## Glycine max LOC100804651, Amine oxidase

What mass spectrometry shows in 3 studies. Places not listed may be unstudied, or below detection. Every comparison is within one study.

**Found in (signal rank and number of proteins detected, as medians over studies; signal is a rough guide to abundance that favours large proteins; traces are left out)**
- tofu	rank 760 of 1300 (1 study)
- alternative protein food	rank 1400 of 4300 (1 study)
- tempeh (microbial community with Glycine max)	rank 680 of 1100 (1 study)
- root	rank 2500 of 5500 (1 study)